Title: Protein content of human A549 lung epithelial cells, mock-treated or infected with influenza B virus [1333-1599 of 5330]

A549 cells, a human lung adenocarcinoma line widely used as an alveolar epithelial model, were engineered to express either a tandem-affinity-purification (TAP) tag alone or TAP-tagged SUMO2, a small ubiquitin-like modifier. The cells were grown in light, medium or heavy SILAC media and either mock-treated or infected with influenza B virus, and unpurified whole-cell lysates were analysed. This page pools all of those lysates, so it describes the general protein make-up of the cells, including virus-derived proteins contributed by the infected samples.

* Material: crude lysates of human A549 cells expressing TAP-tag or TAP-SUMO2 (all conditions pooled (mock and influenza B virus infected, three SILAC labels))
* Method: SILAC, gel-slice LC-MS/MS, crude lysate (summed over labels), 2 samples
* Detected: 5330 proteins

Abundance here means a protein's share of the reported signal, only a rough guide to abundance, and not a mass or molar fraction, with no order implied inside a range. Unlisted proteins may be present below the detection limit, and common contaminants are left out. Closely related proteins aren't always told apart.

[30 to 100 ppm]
{"symbol": "ABCC2", "description": "ATP-binding cassette sub-family C member 2"}
{"symbol": "ABCD3", "description": "ATP-binding cassette sub-family D member 3"}
{"symbol": "ABHD10", "description": "Palmitoyl-protein thioesterase ABHD10, mitochondrial"}
{"symbol": "ABR", "description": "Active breakpoint cluster region-related protein"}
{"symbol": "ACADM", "description": "Medium-chain specific acyl-CoA dehydrogenase, mitochondrial"}
{"symbol": "ADK", "description": "Adenosine kinase"}
{"symbol": "ADNP", "description": "Activity-dependent neuroprotector homeobox protein"}
{"symbol": "AHCYL1/AHCYL2", "description": "S-adenosylhomocysteine hydrolase-like protein 1"}
{"symbol": "AP1B1", "description": "AP-1 complex subunit beta-1"}
{"symbol": "ARF6", "description": "ADP-ribosylation factor 6"}
{"symbol": "ARFGEF1", "description": "Brefeldin A-inhibited guanine nucleotide-exchange protein 1"}
{"symbol": "ARHGAP35", "description": "Rho GTPase-activating protein 35"}
{"symbol": "ATP13A1", "description": "Endoplasmic reticulum transmembrane helix translocase"}
{"symbol": "ATP5F1D", "description": "ATP synthase F(1) complex subunit delta, mitochondrial"}
{"symbol": "ATP6V1E1", "description": "V-type proton ATPase subunit E 1"}
{"symbol": "BAG2", "description": "BAG family molecular chaperone regulator 2"}
{"symbol": "BAG3", "description": "BAG family molecular chaperone regulator 3"}
{"symbol": "BAX", "description": "Apoptosis regulator BAX"}
{"symbol": "BCAT2", "description": "Branched-chain-amino-acid aminotransferase, mitochondrial"}
{"symbol": "BID", "description": "BH3-interacting domain death agonist"}
{"symbol": "BLMH", "description": "Bleomycin hydrolase"}
{"symbol": "BMS1", "description": "Ribosome biogenesis protein BMS1 homolog"}
{"symbol": "BROX", "description": "BRO1 domain-containing protein BROX"}
{"symbol": "BSG", "description": "Basigin"}
{"symbol": "CARM1", "description": "Histone-arginine methyltransferase CARM1"}
{"symbol": "CBR3", "description": "Carbonyl reductase [NADPH] 3"}
{"symbol": "CCDC124", "description": "Coiled-coil domain-containing protein 124"}
{"symbol": "CD2AP", "description": "CD2-associated protein"}
{"symbol": "CDK2", "description": "Cyclin-dependent kinase 2"}
{"symbol": "CDV3", "description": "Protein CDV3 homolog"}
{"symbol": "CEP164", "description": "Centrosomal protein of 164 kDa"}
{"symbol": "CHERP", "description": "Calcium homeostasis endoplasmic reticulum protein"}
{"symbol": "CIT", "description": "Citron Rho-interacting kinase"}
{"symbol": "CLASP2", "description": "CLIP-associating protein 2"}
{"symbol": "CLINT1", "description": "Clathrin interactor 1"}
{"symbol": "CLPX", "description": "ATP-dependent clpX-like chaperone, mitochondrial"}
{"symbol": "CNN3", "description": "Calponin-3"}
{"symbol": "CNPY2", "description": "Protein canopy homolog 2"}
{"symbol": "CPD", "description": "Carboxypeptidase D"}
{"symbol": "CPSF2", "description": "Cleavage and polyadenylation specificity factor subunit 2"}
{"symbol": "CRK", "description": "Adapter molecule crk"}
{"symbol": "CSK", "description": "Tyrosine-protein kinase CSK"}
{"symbol": "CSNK2A2", "description": "Casein kinase II subunit alpha'"}
{"symbol": "CTBP2", "description": "C-terminal-binding protein 2"}
{"symbol": "CTNNBL1", "description": "Beta-catenin-like protein 1"}
{"symbol": "CTSB", "description": "Cathepsin B"}
{"symbol": "CYB5A", "description": "Cytochrome b5"}
{"symbol": "DAP3", "description": "Small ribosomal subunit protein mS29"}
{"symbol": "DAZAP1", "description": "DAZ-associated protein 1"}
{"symbol": "DBNL", "description": "Drebrin-like protein"}
{"symbol": "DCTN4", "description": "Dynactin subunit 4"}
{"symbol": "DDX24", "description": "ATP-dependent RNA helicase DDX24"}
{"symbol": "DDX47", "description": "Probable ATP-dependent RNA helicase DDX47"}
{"symbol": "DDX54", "description": "ATP-dependent RNA helicase DDX54"}
{"symbol": "DERA", "description": "Deoxyribose-phosphate aldolase"}
{"symbol": "DIDO1", "description": "Death-inducer obliterator 1"}
{"symbol": "DLAT", "description": "Dihydrolipoyllysine-residue acetyltransferase component of pyruvate dehydrogenase complex, mitochondrial"}
{"symbol": "DNPH1", "description": "5-hydroxymethyl-dUMP N-hydrolase"}
{"symbol": "DOCK7", "description": "Dedicator of cytokinesis protein 7"}
{"symbol": "DST", "description": "Dystonin"}
{"symbol": "DTD1", "description": "D-aminoacyl-tRNA deacylase 1"}
{"symbol": "DUSP3", "description": "Dual specificity protein phosphatase 3"}
{"symbol": "EEF1E1", "description": "Eukaryotic translation elongation factor 1 epsilon-1"}
{"symbol": "EIF2B1", "description": "Translation initiation factor eIF2B subunit alpha"}
{"symbol": "ERCC6L", "description": "DNA excision repair protein ERCC-6-like"}
{"symbol": "ERLIN2", "description": "Erlin-2"}
{"symbol": "ETHE1", "description": "Persulfide dioxygenase ETHE1, mitochondrial"}
{"symbol": "EXOSC10", "description": "Exosome complex component 10"}
{"symbol": "FHOD1", "description": "FH1/FH2 domain-containing protein 1"}
{"symbol": "FLOT2", "description": "Flotillin-2"}
{"symbol": "GALE", "description": "UDP-glucose 4-epimerase"}
{"symbol": "GAPVD1", "description": "GTPase-activating protein and VPS9 domain-containing protein 1"}
{"symbol": "GFUS", "description": "GDP-L-fucose synthase"}
{"symbol": "GGH", "description": "Gamma-glutamyl hydrolase"}
{"symbol": "GIGYF2", "description": "GRB10-interacting GYF protein 2"}
{"symbol": "GNAI3", "description": "Guanine nucleotide-binding protein G(i) subunit alpha-3"}
{"symbol": "GNPDA1", "description": "Glucosamine-6-phosphate deaminase 1"}
{"symbol": "GOLGA3", "description": "Golgin subfamily A member 3"}
{"symbol": "GPD2", "description": "Glycerol-3-phosphate dehydrogenase, mitochondrial"}
{"symbol": "H1-10", "description": "Histone H1.10"}
{"symbol": "HEBP1", "description": "Heme-binding protein 1"}
{"symbol": "HERC4", "description": "Probable E3 ubiquitin-protein ligase HERC4"}
{"symbol": "HEXB", "description": "Beta-hexosaminidase subunit beta"}
{"symbol": "HGS", "description": "Hepatocyte growth factor-regulated tyrosine kinase substrate"}
{"symbol": "HIBADH", "description": "3-hydroxyisobutyrate dehydrogenase, mitochondrial"}
{"symbol": "HIP1", "description": "Huntingtin-interacting protein 1"}
{"symbol": "HKDC1", "description": "Hexokinase HKDC1"}
{"symbol": "HLA-A", "description": "HLA class I histocompatibility antigen, A alpha chain"}
{"symbol": "HM13", "description": "Signal peptide peptidase"}
{"symbol": "HPCAL1", "description": "Hippocalcin-like protein 1"}
{"symbol": "HSD17B11", "description": "Estradiol 17-beta-dehydrogenase 11"}
{"symbol": "IDH3B", "description": "Isocitrate dehydrogenase [NAD] subunit beta, mitochondrial"}
{"symbol": "IGF2R", "description": "Cation-independent mannose-6-phosphate receptor"}
{"symbol": "IKBIP", "description": "Inhibitor of nuclear factor kappa-B kinase-interacting protein"}
{"symbol": "IMPA1", "description": "Inositol monophosphatase 1"}
{"symbol": "ITGA2", "description": "Integrin alpha-2"}
{"symbol": "ITGB4", "description": "Integrin beta-4"}
{"symbol": "ITPR3", "description": "Inositol 1,4,5-trisphosphate-gated calcium channel ITPR3"}
{"symbol": "KDM3B", "description": "Lysine-specific demethylase 3B"}
{"symbol": "KIF11", "description": "Kinesin-like protein KIF11"}
{"symbol": "KIF4A", "description": "Chromosome-associated kinesin KIF4A"}
{"symbol": "KNTC1", "description": "Kinetochore-associated protein 1"}
{"symbol": "KPNA3", "description": "Importin subunit alpha-4"}
{"symbol": "LAMB1", "description": "Laminin subunit beta-1"}
{"symbol": "LAS1L", "description": "Ribosomal biogenesis protein LAS1L"}
{"symbol": "LIMCH1", "description": "LIM and calponin homology domains-containing protein 1"}
{"symbol": "LMAN1", "description": "Protein ERGIC-53"}
{"symbol": "LMAN2", "description": "Vesicular integral-membrane protein VIP36"}
{"symbol": "LMO7", "description": "LIM domain only protein 7"}
{"symbol": "LPCAT1", "description": "Lysophosphatidylcholine acyltransferase 1"}
{"symbol": "LRBA", "description": "Lipopolysaccharide-responsive and beige-like anchor protein"}
{"symbol": "LTN1", "description": "E3 ubiquitin-protein ligase listerin"}
{"symbol": "LUC7L3", "description": "Luc7-like protein 3"}
{"symbol": "LUZP1", "description": "Leucine zipper protein 1"}
{"symbol": "MAGED2", "description": "Melanoma-associated antigen D2"}
{"symbol": "MAP2K1", "description": "Dual specificity mitogen-activated protein kinase kinase 1"}
{"symbol": "MAP7", "description": "Ensconsin"}
{"symbol": "MAT2B", "description": "Methionine adenosyltransferase 2 subunit beta"}
{"symbol": "MAVS", "description": "Mitochondrial antiviral-signaling protein"}
{"symbol": "MBOAT7", "description": "Membrane-bound acylglycerophosphatidylinositol O-acyltransferase MBOAT7"}
{"symbol": "MCCC2", "description": "Methylcrotonoyl-CoA carboxylase beta chain, mitochondrial"}
{"symbol": "MCU", "description": "Calcium uniporter protein, mitochondrial"}
{"symbol": "METAP1", "description": "Methionine aminopeptidase 1"}
{"symbol": "MID1", "description": "E3 ubiquitin-protein ligase Midline-1"}
{"symbol": "MPST", "description": "3-mercaptopyruvate sulfurtransferase"}
{"symbol": "MRPL15", "description": "Large ribosomal subunit protein uL15m"}
{"symbol": "MRPL19", "description": "Large ribosomal subunit protein bL19m"}
{"symbol": "MRPS27", "description": "Small ribosomal subunit protein mS27"}
{"symbol": "MRPS34", "description": "Small ribosomal subunit protein mS34"}
{"symbol": "MRPS7", "description": "Small ribosomal subunit protein uS7m"}
{"symbol": "MTHFD1L", "description": "Monofunctional C1-tetrahydrofolate synthase, mitochondrial"}
{"symbol": "MTOR", "description": "Serine/threonine-protein kinase mTOR"}
{"symbol": "MYADM", "description": "Myeloid-associated differentiation marker"}
{"symbol": "MYO5A", "description": "Unconventional myosin-Va"}
{"symbol": "NAA50", "description": "N-alpha-acetyltransferase 50"}
{"symbol": "NAGK", "description": "N-acetyl-D-glucosamine kinase"}
{"symbol": "NANS", "description": "N-acetylneuraminate-9-phosphate synthase"}
{"symbol": "NCOR2", "description": "Nuclear receptor corepressor 2"}
{"symbol": "NEDD4", "description": "E3 ubiquitin-protein ligase NEDD4"}
{"symbol": "NEMF", "description": "Ribosome quality control complex subunit NEMF"}
{"symbol": "NHERF1", "description": "Na(+)/H(+) exchange regulatory cofactor NHE-RF1"}
{"symbol": "NIP7", "description": "60S ribosome subunit biogenesis protein NIP7 homolog"}
{"symbol": "NIPSNAP2", "description": "Protein NipSnap homolog 2"}
{"symbol": "NNT", "description": "NAD(P) transhydrogenase, mitochondrial"}
{"symbol": "NOL9", "description": "Polynucleotide 5'-hydroxyl-kinase NOL9"}
{"symbol": "NOMO1", "description": "BOS complex subunit NOMO1"}
{"symbol": "NOSIP", "description": "Nitric oxide synthase-interacting protein"}
{"symbol": "NUDCD1", "description": "NudC domain-containing protein 1"}
{"symbol": "NUP107", "description": "Nuclear pore complex protein Nup107"}
{"symbol": "NUP88", "description": "Nuclear pore complex protein Nup88"}
{"symbol": "OGT", "description": "UDP-N-acetylglucosamine--peptide N-acetylglucosaminyltransferase 110 kDa subunit"}
{"symbol": "OPA1", "description": "Dynamin-like GTPase OPA1, mitochondrial"}
{"symbol": "PACSIN2", "description": "Protein kinase C and casein kinase substrate in neurons protein 2"}
{"symbol": "PAIP1", "description": "Polyadenylate-binding protein-interacting protein 1"}
{"symbol": "PAK4", "description": "Serine/threonine-protein kinase PAK 4"}
{"symbol": "PARP4", "description": "Protein mono-ADP-ribosyltransferase PARP4"}
{"symbol": "PCM1", "description": "Pericentriolar material 1 protein"}
{"symbol": "PDS5B", "description": "Sister chromatid cohesion protein PDS5 homolog B"}
{"symbol": "PFDN2", "description": "Prefoldin subunit 2"}
{"symbol": "PFKL", "description": "ATP-dependent 6-phosphofructokinase, liver type"}
{"symbol": "PFKM", "description": "ATP-dependent 6-phosphofructokinase, muscle type"}
{"symbol": "PGM2L1", "description": "Glucose 1,6-bisphosphate synthase"}
{"symbol": "PICALM", "description": "Phosphatidylinositol-binding clathrin assembly protein"}
{"symbol": "PLS1", "description": "Plastin-1"}
{"symbol": "PMVK", "description": "Phosphomevalonate kinase"}
{"symbol": "POLDIP2", "description": "Polymerase delta-interacting protein 2"}
{"symbol": "POLR2A", "description": "DNA-directed RNA polymerase II subunit RPB1"}
{"symbol": "POLR2C", "description": "DNA-directed RNA polymerase II subunit RPB3"}
{"symbol": "PPME1", "description": "Protein phosphatase methylesterase 1"}
{"symbol": "PPP2R5E", "description": "Serine/threonine-protein phosphatase 2A 56 kDa regulatory subunit epsilon isoform"}
{"symbol": "PPP6C", "description": "Serine/threonine-protein phosphatase 6 catalytic subunit"}
{"symbol": "PREP", "description": "Prolyl endopeptidase"}
{"symbol": "PRKAR2A", "description": "cAMP-dependent protein kinase type II-alpha regulatory subunit"}
{"symbol": "PRKCA", "description": "Protein kinase C alpha type"}
{"symbol": "PRPF40A", "description": "Pre-mRNA-processing factor 40 homolog A"}
{"symbol": "PSIP1", "description": "PC4 and SFRS1-interacting protein"}
{"symbol": "PSMD10", "description": "26S proteasome non-ATPase regulatory subunit 10"}
{"symbol": "PTGES2", "description": "Prostaglandin E synthase 2"}
{"symbol": "PTK2", "description": "Focal adhesion kinase 1"}
{"symbol": "PTPN11", "description": "Tyrosine-protein phosphatase non-receptor type 11"}
{"symbol": "PUS7", "description": "Pseudouridylate synthase 7 homolog"}
{"symbol": "PYCR3", "description": "Pyrroline-5-carboxylate reductase 3"}
{"symbol": "QDPR", "description": "Dihydropteridine reductase"}
{"symbol": "RAB3GAP1", "description": "Rab3 GTPase-activating protein catalytic subunit"}
{"symbol": "RAI14", "description": "Ankycorbin"}
{"symbol": "RAP1GDS1", "description": "Rap1 GTPase-GDP dissociation stimulator 1"}
{"symbol": "RBM12", "description": "RNA-binding protein 12"}
{"symbol": "RBM27", "description": "RNA-binding protein 27"}
{"symbol": "RBM8A", "description": "RNA-binding protein 8A"}
{"symbol": "RHOG", "description": "Rho-related GTP-binding protein RhoG"}
{"symbol": "RO60", "description": "RNA-binding protein RO60"}
{"symbol": "RPP30", "description": "Ribonuclease P protein subunit p30"}
{"symbol": "RRAS", "description": "Ras-related protein R-Ras"}
{"symbol": "RRP1B", "description": "Ribosomal RNA processing protein 1 homolog B"}
{"symbol": "RTN4RL2", "description": "Reticulon-4 receptor-like 2"}
{"symbol": "RTTN", "description": "Rotatin"}
{"symbol": "SAFB", "description": "Scaffold attachment factor B1"}
{"symbol": "SAMD9", "description": "Sterile alpha motif domain-containing protein 9"}
{"symbol": "SAMHD1", "description": "Deoxynucleoside triphosphate triphosphohydrolase SAMHD1"}
{"symbol": "SARS2", "description": "Serine--tRNA ligase, mitochondrial"}
{"symbol": "SCFD1", "description": "Sec1 family domain-containing protein 1"}
{"symbol": "SCRN1", "description": "Secernin-1"}
{"symbol": "SEC16A", "description": "Protein transport protein Sec16A"}
{"symbol": "SEC22B", "description": "Vesicle-trafficking protein SEC22b"}
{"symbol": "SERPINB9", "description": "Serpin B9"}
{"symbol": "SERPINE1", "description": "Plasminogen activator inhibitor 1"}
{"symbol": "SGPL1", "description": "Sphingosine-1-phosphate lyase 1"}
{"symbol": "SHMT1", "description": "Serine hydroxymethyltransferase, cytosolic"}
{"symbol": "SHTN1", "description": "Shootin-1"}
{"symbol": "SIPA1L3", "description": "Signal-induced proliferation-associated 1-like protein 3"}
{"symbol": "SKIC2", "description": "Superkiller complex protein 2"}
{"symbol": "SKIC3", "description": "Superkiller complex protein 3"}
{"symbol": "SLC25A1", "description": "Tricarboxylate transport protein, mitochondrial"}
{"symbol": "SLC25A24", "description": "Mitochondrial adenyl nucleotide antiporter SLC25A24"}
{"symbol": "SLTM", "description": "SAFB-like transcription modulator"}
{"symbol": "SMAD2", "description": "Mothers against decapentaplegic homolog 2"}
{"symbol": "SMCHD1", "description": "Structural maintenance of chromosomes flexible hinge domain-containing protein 1"}
{"symbol": "SMU1", "description": "WD40 repeat-containing protein SMU1"}
{"symbol": "SNRPB2", "description": "U2 small nuclear ribonucleoprotein B''"}
{"symbol": "SNX12", "description": "Sorting nexin-12"}
{"symbol": "SNX2", "description": "Sorting nexin-2"}
{"symbol": "SNX3", "description": "Sorting nexin-3"}
{"symbol": "SNX6", "description": "Sorting nexin-6"}
{"symbol": "SON", "description": "Protein SON"}
{"symbol": "SPTLC1", "description": "Serine palmitoyltransferase 1"}
{"symbol": "SRI", "description": "Sorcin"}
{"symbol": "SSR4", "description": "Translocon-associated protein subunit delta"}
{"symbol": "STAG2", "description": "Cohesin subunit SA-2"}
{"symbol": "STRCP1/STRC", "description": "Putative stereocilin-like protein"}
{"symbol": "SUGT1", "description": "Protein SGT1 homolog"}
{"symbol": "SYAP1", "description": "Synapse-associated protein 1"}
{"symbol": "SYNGR2", "description": "Synaptogyrin-2"}
{"symbol": "TACO1", "description": "Translational activator of cytochrome c oxidase 1"}
{"symbol": "TBL2", "description": "Transducin beta-like protein 2"}
{"symbol": "TES", "description": "Testin"}
{"symbol": "THADA", "description": "tRNA (32-2'-O)-methyltransferase regulator THADA"}
{"symbol": "THUMPD1", "description": "THUMP domain-containing protein 1"}
{"symbol": "TIGAR", "description": "Fructose-2,6-bisphosphatase TIGAR"}
{"symbol": "TM9SF3", "description": "Transmembrane 9 superfamily member 3"}
{"symbol": "TMED2", "description": "Transmembrane emp24 domain-containing protein 2"}
{"symbol": "TMED9", "description": "Transmembrane emp24 domain-containing protein 9"}
{"symbol": "TOMM34", "description": "Mitochondrial import receptor subunit TOM34"}
{"symbol": "TP53BP1", "description": "TP53-binding protein 1"}
{"symbol": "TSFM", "description": "Elongation factor Ts, mitochondrial"}
{"symbol": "TSR1", "description": "Pre-rRNA-processing protein TSR1 homolog"}
{"symbol": "TTN", "description": "Titin"}
{"symbol": "TUBG1/TUBG2", "description": "Tubulin gamma-1 chain"}
{"symbol": "TYMS", "description": "Thymidylate synthase"}
{"symbol": "UBA3", "description": "NEDD8-activating enzyme E1 catalytic subunit"}
{"symbol": "UBE2D3", "description": "Ubiquitin-conjugating enzyme E2 D3"}
{"symbol": "UBXN1", "description": "UBX domain-containing protein 1"}
{"symbol": "UCHL3", "description": "Ubiquitin carboxyl-terminal hydrolase isozyme L3"}
{"symbol": "UFD1", "description": "Ubiquitin recognition factor in ER-associated degradation protein 1"}
{"symbol": "UFL1", "description": "E3 UFM1-protein ligase 1"}
{"symbol": "USP39", "description": "Ubiquitin carboxyl-terminal hydrolase 39"}
{"symbol": "VPS26A", "description": "Vacuolar protein sorting-associated protein 26A"}
{"symbol": "WDHD1", "description": "WD repeat and HMG-box DNA-binding protein 1"}
{"symbol": "WDR11", "description": "WD repeat-containing protein 11"}
{"symbol": "WDR12", "description": "Ribosome biogenesis protein WDR12"}
{"symbol": "WDR18", "description": "WD repeat-containing protein 18"}
{"symbol": "WDR36", "description": "WD repeat-containing protein 36"}
{"symbol": "WDR43", "description": "WD repeat-containing protein 43"}
{"symbol": "WDR82", "description": "WD repeat-containing protein 82"}
{"symbol": "WNK1", "description": "Serine/threonine-protein kinase WNK1"}
{"symbol": "XPNPEP1", "description": "Xaa-Pro aminopeptidase 1"}
{"symbol": "YKT6", "description": "Synaptobrevin homolog YKT6"}
{"symbol": "ZMPSTE24", "description": "CAAX prenyl protease 1 homolog"}